Homo sapiens C2orf42 – Uncharacterized protein C2orf42

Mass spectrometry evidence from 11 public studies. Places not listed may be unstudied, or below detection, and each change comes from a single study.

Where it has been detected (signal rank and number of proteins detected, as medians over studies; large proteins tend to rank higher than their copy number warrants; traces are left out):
• SEM cells | #4400 of 8100 (1 study)

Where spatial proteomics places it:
• nucleus | NCI-H1975 cells

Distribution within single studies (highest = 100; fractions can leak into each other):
• MDA-MB-157 cells 100, MCF7 cells 81, SUM149PT cells 77, HCC1143 cells 76, down to HCC1419 cells 54

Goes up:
• BI03058451 (1 µM, 24 h) vs DMSO [human HEK293 cells]: 1.5x (n=3)
• cycloheximide (100 µg/ml, 24 h) vs DMSO [human HEK293 cells]: 1.4x (n=3)
• CC-885 (1 µM, 24 h) vs DMSO [human HEK293 cells]: 1.6x (n=3)
• CDS2 knockout vs control sgRNA [human SK-MEL-2 melanoma cells]: 2.7x (n=4)

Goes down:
• EBV infection (2 days) vs uninfected [primary B cells isolated from human peripheral blood and cultured]: 1.6x (n=3)
• EBV infection (4 days) vs uninfected [primary B cells isolated from human peripheral blood and cultured]: 2.2x (n=3)
• EBV infection (7 days) vs uninfected [primary B cells isolated from human peripheral blood and cultured]: 2.3x (n=3)
• EBV infection (14 days) vs uninfected [primary B cells isolated from human peripheral blood and cultured]: 2.7x (n=3)
• EBV infection (28 days) vs uninfected [primary B cells isolated from human peripheral blood and cultured]: 2.7x (n=3)
• WEHI-092 (6 h) vs DMSO [human MDA-MB-231 breast cancer cells]: quantified only in control 6 h (n=5)
• 10 µM TBBPA vs DMSO (8 days) [in vitro differentiated human SGBS adipocytes]: 3.6x (n=4)
• 10 µM TCBPA vs DMSO (8 days) [in vitro differentiated human SGBS adipocytes]: 2.5x (n=4)
• acidic pH 6.4 vs pH 7.4, both in hypoxia [human SW1222 colorectal cancer cells]: 1.8x (n=3)

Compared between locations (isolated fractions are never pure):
• nucleus vs cytosol, resting cells [Homo sapiens CD4+ T cells]: 5.9x higher (n=3)

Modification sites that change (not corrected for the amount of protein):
• K409 acetylation (Q9NWW7): KANSL2 knockout vs wild type [human JJN3 multiple myeloma cells]: 1.4x lower (n=4)